# Heptanoylcarnitine

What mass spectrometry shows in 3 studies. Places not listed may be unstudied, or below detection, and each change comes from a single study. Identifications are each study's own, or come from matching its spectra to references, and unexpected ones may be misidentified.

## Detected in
* breast cancer cell lines (Homo sapiens)  2 studies
* kidney cancer cell lines (Homo sapiens)  2 studies
* liver cancer cell lines (Homo sapiens)  2 studies
* prostate cancer cell lines (Homo sapiens)  2 studies
* autonomic ganglia cancer cell lines (Homo sapiens)  1 study
* biliary tract cancer cell lines (Homo sapiens)  1 study
* bone cancer cell lines (Homo sapiens)  1 study
* central nervous system cancer cell lines (Homo sapiens)  1 study
* endometrium cancer cell lines (Homo sapiens)  1 study
* haematopoietic and lymphoid cancer cell lines (Homo sapiens)  1 study
* large intestine cancer cell lines (Homo sapiens)  1 study
* lung cancer cell lines (Homo sapiens)  1 study
* esophagus cancer cell lines (Homo sapiens)  1 study
* ovary cancer cell lines (Homo sapiens)  1 study
* pancreas cancer cell lines (Homo sapiens)  1 study
* pleura cancer cell lines (Homo sapiens)  1 study
* salivary gland cancer cell lines (Homo sapiens)  1 study
* skin cancer cell lines (Homo sapiens)  1 study
* soft tissue cancer cell lines (Homo sapiens)  1 study
* stomach cancer cell lines (Homo sapiens)  1 study
* thyroid cancer cells (Homo sapiens)  1 study
* upper aerodigestive tract cancer cell lines (Homo sapiens)  1 study
* urinary tract cancer cells (Homo sapiens)  1 study
* AML cell lines (Homo sapiens)  1 study
* B-cell ALL cell lines (Homo sapiens)  1 study
* B-cell lymphoma cell lines (Homo sapiens)  1 study
* CML cell lines (Homo sapiens)  1 study
* Ewing sarcoma cell lines (Homo sapiens)  1 study
* T-cell ALL cell lines (Homo sapiens)  1 study
* T-cell lymphoma cell lines (Homo sapiens)  1 study
* bile duct cancer cell lines (Homo sapiens)  1 study
* chondrosarcoma cell lines (Homo sapiens)  1 study
* colorectal cancer cell lines (Homo sapiens)  1 study
* endometrial cancer cell lines (Homo sapiens)  1 study
* esophageal cancer cell lines (Homo sapiens)  1 study
* giant cell tumor cells (Homo sapiens)  1 study
* glioma cells (Homo sapiens)  1 study
* NSCLC cell lines (Homo sapiens)  1 study
* Burkitt lymphoma cell lines (Homo sapiens)  1 study
* diffuse large B-cell lymphoma cell lines (Homo sapiens)  1 study
* Hodgkin lymphoma cell lines (Homo sapiens)  1 study
* medulloblastoma cell lines (Homo sapiens)  1 study
* melanoma cell lines (Homo sapiens)  1 study
* multiple myeloma cells (Homo sapiens)  1 study
* neuroblastoma cell lines (Homo sapiens)  1 study
* osteosarcoma cell lines (Homo sapiens)  1 study
* ovarian cancer cell lines (Homo sapiens)  1 study
* pancreatic cancer cell lines (Homo sapiens)  1 study
* BT-474 cells (Homo sapiens)  1 study